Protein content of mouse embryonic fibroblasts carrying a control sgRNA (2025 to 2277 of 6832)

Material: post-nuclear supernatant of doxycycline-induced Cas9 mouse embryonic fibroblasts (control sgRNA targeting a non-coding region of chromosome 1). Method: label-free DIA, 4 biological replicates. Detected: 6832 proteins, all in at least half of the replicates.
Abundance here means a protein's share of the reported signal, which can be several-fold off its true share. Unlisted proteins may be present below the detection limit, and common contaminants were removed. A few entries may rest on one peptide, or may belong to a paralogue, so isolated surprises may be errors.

symbol,name,amount (ppm)
Gsk3a,Glycogen synthase kinase-3 alpha,47
Nup133,Nuclear pore complex protein Nup133,47
Sf3b4,Splicing factor 3B subunit 4,47
Rab23,Ras-related protein Rab-23,47
Bod1l,Biorientation of chromosomes in cell division protein 1-like 1,47
Kank2,KN motif and ankyrin repeat domain-containing protein 2,47
Coq10b,"Coenzyme Q-binding protein COQ10 homolog B, mitochondrial",47
Man1a2,"Mannosyl-oligosaccharide 1,2-alpha-mannosidase IB",47
Tjap1,Tight junction-associated protein 1,47
Sqstm1,Sequestosome-1,47
Cnpy3,Protein canopy homolog 3,47
S100a13,Protein S100-A13,47
Blvrb,Flavin reductase (NADPH),47
Ndufa2,NADH dehydrogenase [ubiquinone] 1 alpha subcomplex subunit 2,47
Ctsl,Procathepsin L,47
Rit1,GTP-binding protein Rit1,47
Fundc2,FUN14 domain-containing protein 2,46
Stub1,E3 ubiquitin-protein ligase CHIP,46
Psmg2,Proteasome assembly chaperone 2,46
Tpx2,Targeting protein for Xklp2,46
Rsrc2,Arginine/serine-rich coiled-coil protein 2,46
Gja1,Gap junction alpha-1 protein,46
Frg1,Protein FRG1,46
Mrpl22,Large ribosomal subunit protein uL22m,46
Nsrp1,Nuclear speckle splicing regulatory protein 1,46
Mia3,Transport and Golgi organization protein 1 homolog,46
Slirp,"SRA stem-loop-interacting RNA-binding protein, mitochondrial",46
Mrpl47,Large ribosomal subunit protein uL29m,46
Mcmbp,Mini-chromosome maintenance complex-binding protein,46
Srek1,Splicing regulatory glutamine/lysine-rich protein 1,46
Gak,Cyclin-G-associated kinase,46
Ubl4a,Ubiquitin-like protein 4A,46
Ykt6,Synaptobrevin homolog YKT6,46
Trip6,Thyroid receptor-interacting protein 6,46
Mrpl28,Large ribosomal subunit protein bL28m,46
Pura,Transcriptional activator protein Pur-alpha,46
Thada,tRNA (32-2'-O)-methyltransferase regulator THADA,46
Micall2,MICAL-like protein 2,45
ENSEMBL:ENSBTAP00000032840,"taurus) similar to apolipoprotein B, partial",45
Nup188,Nucleoporin NUP188,45
Nup88,Nuclear pore complex protein Nup88,45
Isca1,"Iron-sulfur cluster assembly 1 homolog, mitochondrial",45
Naa30,N-alpha-acetyltransferase 30,45
Ifi211,Interferon-activable protein 211,45
Rhot1,Mitochondrial Rho GTPase 1,45
Plgrkt,Plasminogen receptor (KT),45
Ubl7,Ubiquitin-like protein 7,45
Slc35b2,Adenosine 3'-phospho 5'-phosphosulfate transporter 1,45
Tpd52,Tumor protein D52,45
Hgs,Hepatocyte growth factor-regulated tyrosine kinase substrate,45
Ttc21b,Tetratricopeptide repeat protein 21B,45
Rela,Transcription factor p65,45
Birc6,Dual E2 ubiquitin-conjugating enzyme/E3 ubiquitin-protein ligase BIRC6,45
Ndrg3,Protein NDRG3,45
Mrps30,Large ribosomal subunit protein mL65,45
Chp1,Calcineurin B homologous protein 1,45
Clpx,"ATP-dependent clpX-like chaperone, mitochondrial",45
Nup62,Nuclear pore glycoprotein p62,45
Cops8,COP9 signalosome complex subunit 8,45
Ubr4,E3 ubiquitin-protein ligase UBR4,45
Rpp30,Ribonuclease P protein subunit p30,45
Mccc1,"Methylcrotonoyl-CoA carboxylase subunit alpha, mitochondrial",45
Ndufs4,"NADH dehydrogenase [ubiquinone] iron-sulfur protein 4, mitochondrial",45
Map2k3,Dual specificity mitogen-activated protein kinase kinase 3,45
Pfkm,"ATP-dependent 6-phosphofructokinase, muscle type",45
Polr2b,DNA-directed RNA polymerase II subunit RPB2,45
Pkn2,Serine/threonine-protein kinase N2,45
Stim1,Stromal interaction molecule 1,45
Rock2,Rho-associated protein kinase 2,45
Polr1g,DNA-directed RNA polymerase I subunit RPA34,45
Q6PIU9,Uncharacterized protein FLJ45252 homolog,44
Rabggta,Geranylgeranyl transferase type-2 subunit alpha,44
Cxadr,Coxsackievirus and adenovirus receptor homolog,44
Tnpo3,Transportin-3,44
Eno2,Gamma-enolase,44
Lsm2,U6 snRNA-associated Sm-like protein LSm2,44
Hacd3,Very-long-chain (3R)-3-hydroxyacyl-CoA dehydratase 3,44
Nploc4,Nuclear protein localization protein 4 homolog,44
Ube4b,Ubiquitin conjugation factor E4 B,44
Gm2663,Predicted gene 2663,44
Cnot2,CCR4-NOT transcription complex subunit 2,44
Exosc8,Exosome complex component RRP43,44
Mtor,Serine/threonine-protein kinase mTOR,44
Ndrg1,Protein NDRG1,44
Gpkow,G-patch domain and KOW motifs-containing protein,44
Cog6,Conserved oligomeric Golgi complex subunit 6,44
Cars2,"Probable cysteine--tRNA ligase, mitochondrial",44
Ikbkb,Inhibitor of nuclear factor kappa-B kinase subunit beta,44
Otud4,OTU domain-containing protein 4,44
Snrpc,U1 small nuclear ribonucleoprotein C,44
Mta1,Metastasis-associated protein MTA1,44
Gpaa1,GPI-anchor transamidase component GPAA1,44
Thyn1,Thymocyte nuclear protein 1,44
Twf2,Twinfilin-2,43
Tiprl,TIP41-like protein,43
Ube2e2,Ubiquitin-conjugating enzyme E2 E2,43
Ppfibp1,Liprin-beta-1,43
Lemd3,Inner nuclear membrane protein Man1,43
Gbf1,Golgi-specific brefeldin A-resistance guanine nucleotide exchange factor 1,43
Ppm1a,Protein phosphatase 1A,43
Gabpa,GA-binding protein alpha chain,43
Srsf4,Serine/arginine-rich splicing factor 4,43
Loxl3,Lysyl oxidase homolog 3,43
Ahsa2,Activator of 90 kDa heat shock protein ATPase homolog 2,43
Cul2,Cullin-2,43
Trip12,E3 ubiquitin-protein ligase TRIP12,43
Ccna2,Cyclin-A2,43
Lsm8,U6 snRNA-associated Sm-like protein LSm8,43
Pex14,Peroxisomal membrane protein PEX14,43
Rbfox2,RNA binding protein fox-1 homolog 2,43
Prkrip1,PRKR-interacting protein 1,43
Rbms1,"RNA-binding motif, single-stranded-interacting protein 1",43
Snrnp40,U5 small nuclear ribonucleoprotein 40 kDa protein,43
Spg11,Spatacsin,43
Smarce1,SWI/SNF-related matrix-associated actin-dependent regulator of chromatin subfamily E member 1,43
Hmgb3,High mobility group protein B3,43
Ap3s1,AP-3 complex subunit sigma-1,43
Ppp6c,Serine/threonine-protein phosphatase 6 catalytic subunit,43
Pofut2,GDP-fucose protein O-fucosyltransferase 2,43
Msmo1,Methylsterol monooxygenase 1,43
P3h1,Prolyl 3-hydroxylase 1,43
Nucb2,Nucleobindin-2,43
Map3k7,Mitogen-activated protein kinase kinase kinase 7,43
Plk1,Serine/threonine-protein kinase PLK1,43
Tmem209,Transmembrane protein 209,43
Abcg2,Broad substrate specificity ATP-binding cassette transporter ABCG2,43
Thoc6,THO complex subunit 6 homolog,42
Ftsj3,pre-rRNA 2'-O-ribose RNA methyltransferase FTSJ3,42
Ano6,Anoctamin-6,42
Mrpl18,Large ribosomal subunit protein uL18m,42
Dhx30,ATP-dependent RNA helicase DHX30,42
Slx9,Ribosome biogenesis protein SLX9 homolog,42
Lyrm4,LYR motif-containing protein 4,42
Zpr1,Zinc finger protein ZPR1,42
Ppp1r10,Serine/threonine-protein phosphatase 1 regulatory subunit 10,42
Slc38a2,Sodium-coupled neutral amino acid symporter 2,42
Ifrd1,Interferon-related developmental regulator 1,42
Dag1,Dystroglycan 1,42
Rae1,mRNA export factor,42
Yars2,"Tyrosine--tRNA ligase, mitochondrial",42
Uba6,Ubiquitin-like modifier-activating enzyme 6,42
Lsm7,U6 snRNA-associated Sm-like protein LSm7,42
Rbm4,RNA-binding protein 4,42
Kif11,Kinesin-like protein KIF11,42
Nt5dc3,5'-nucleotidase domain-containing protein 3,42
Abcb7,"Iron-sulfur clusters transporter ABCB7, mitochondrial",42
Selenoi,Ethanolaminephosphotransferase 1,42
Tfam,"Transcription factor A, mitochondrial",42
Rbm15,RNA-binding protein 15,42
Enah,Protein enabled homolog,42
Fstl1,Follistatin-related protein 1,42
Pon3,Serum paraoxonase/lactonase 3,42
Eif2ak2,"Interferon-induced, double-stranded RNA-activated protein kinase",42
Arfgap1,ADP-ribosylation factor GTPase-activating protein 1,42
Yif1b,Protein YIF1B,42
Thy1,Thy-1 membrane glycoprotein,42
Hspb8,Heat shock protein beta-8,42
Ckb,Creatine kinase B-type,42
Usp4,Ubiquitin carboxyl-terminal hydrolase 4,42
Xpo7,Exportin-7,42
Ubac2,Ubiquitin-associated domain-containing protein 2,42
Oga,Protein O-GlcNAcase,42
Exosc7,Exosome complex exonuclease RRP42,42
Ssbp1,"Single-stranded DNA-binding protein, mitochondrial",42
Slc1a5,Neutral amino acid transporter B(0),41
Ints1,Integrator complex subunit 1,41
Nfix,Nuclear factor 1 X-type,41
Hgsnat,Heparan-alpha-glucosaminide N-acetyltransferase,41
Mical1,[F-actin]-monooxygenase MICAL1,41
Kctd10,BTB/POZ domain-containing adapter for CUL3-mediated RhoA degradation protein 3,41
Sympk,Symplekin,41
Ltn1,E3 ubiquitin-protein ligase listerin,41
Cmc1,COX assembly mitochondrial protein homolog,41
Sdf2l1,Stromal cell-derived factor 2-like protein 1,41
Rbm26,RNA-binding protein 26,41
Sumf2,Inactive C-alpha-formylglycine-generating enzyme 2,41
Gpx8,Probable glutathione peroxidase 8,41
Specc1,Cytospin-B,41
Gabarapl2,Gamma-aminobutyric acid receptor-associated protein-like 2,41
Nop53,Ribosome biogenesis protein NOP53,41
Cpsf1,Cleavage and polyadenylation specificity factor subunit 1,41
Mrps6,Small ribosomal subunit protein bS6m,41
Slc25a20,Mitochondrial carnitine/acylcarnitine carrier protein,41
Hpf1,Histone PARylation factor 1,41
Ddx27,Probable ATP-dependent RNA helicase DDX27,41
Nipbl,Nipped-B-like protein,41
Pum1,Pumilio homolog 1,41
Actn4,Alpha-actinin-4,41
Cherp,Calcium homeostasis endoplasmic reticulum protein,41
Nrbp1,Nuclear receptor-binding protein,41
Fam114a1,Protein Noxp20,41
Wdr82,WD repeat-containing protein 82,41
Adam10,Disintegrin and metalloproteinase domain-containing protein 10,41
Rab34,Ras-related protein Rab-34,41
Supt5h,Transcription elongation factor SPT5,41
Mlkl,Mixed lineage kinase domain-like protein,41
Notch2,Neurogenic locus notch homolog protein 2,41
Prune1,Exopolyphosphatase PRUNE1,41
Tnpo2,Transportin-2,41
H2-L,"H-2 class I histocompatibility antigen, L-D alpha chain",41
Mettl16,RNA N(6)-adenosine-methyltransferase METTL16,41
Smpd4,Sphingomyelin phosphodiesterase 4,41
Nop16,Nucleolar protein 16,41
Smad2,Mothers against decapentaplegic homolog 2,40
Dnajb6,DnaJ homolog subfamily B member 6,40
Ikbip,Inhibitor of nuclear factor kappa-B kinase-interacting protein,40
Arih1,E3 ubiquitin-protein ligase ARIH1,40
Sra1,Steroid receptor RNA activator 1,40
Gys1,"Glycogen [starch] synthase, muscle",40
Iqgap3,IQ motif containing GTPase activating protein 3,40
Carm1,Histone-arginine methyltransferase CARM1,40
Faf1,FAS-associated factor 1,40
Tle1,Transducin-like enhancer protein 1,40
Eps15l1,Epidermal growth factor receptor substrate 15-like 1,40
Suz12,Polycomb protein Suz12,40
Nfkb2,Nuclear factor NF-kappa-B p100 subunit,40
Mrpl2,Large ribosomal subunit protein uL2m,40
Hspbp1,Hsp70-binding protein 1,40
Sar1a,Small COPII coat GTPase SAR1A,40
Nck1,SH2/SH3 adapter protein Nck1,40
Phldb2,Pleckstrin homology-like domain family B member 2,40
Mxra8,Matrix remodeling-associated protein 8,40
Hip1,Huntingtin-interacting protein 1,40
Srsf9,Serine/arginine-rich splicing factor 9,40
Mcl1,Induced myeloid leukemia cell differentiation protein Mcl-1 homolog,40
Efl1,Elongation factor-like GTPase 1,40
Mix23,Protein MIX23,40
Arhgef1,Rho guanine nucleotide exchange factor 1,40
Hras,GTPase HRas,40
Synj1,Synaptojanin-1,40
Emc3,ER membrane protein complex subunit 3,40
Ctps2,CTP synthase 2,40
Commd2,COMM domain-containing protein 2,40
Sdf2,Stromal cell-derived factor 2,40
Dctd,Deoxycytidylate deaminase,40
Yipf3,Protein YIPF3,40
Mecr,"Enoyl-[acyl-carrier-protein] reductase, mitochondrial",40
Elp2,Elongator complex protein 2,40
Rcn2,Reticulocalbin-2,40
Cdc34,Ubiquitin-conjugating enzyme E2 R1,40
Acot2,"Acyl-coenzyme A thioesterase 2, mitochondrial",40
Cox15,Heme A synthase COX15,40
Pip5k1a,Phosphatidylinositol 4-phosphate 5-kinase type-1 alpha,40
Mrpl1,Large ribosomal subunit protein uL1m,39
Ado,2-aminoethanethiol dioxygenase,39
Ric8a,Chaperone Ric-8A,39
Fam98a,Protein FAM98A,39
Vwa5a,von Willebrand factor A domain-containing protein 5A,39
Fam50a,Protein FAM50A,39
Cpt2,"Carnitine O-palmitoyltransferase 2, mitochondrial",39
Nup153,Nuclear pore complex protein Nup153,39
Hexb,Beta-hexosaminidase subunit beta,39
Nbas,Neuroblastoma amplified sequence,39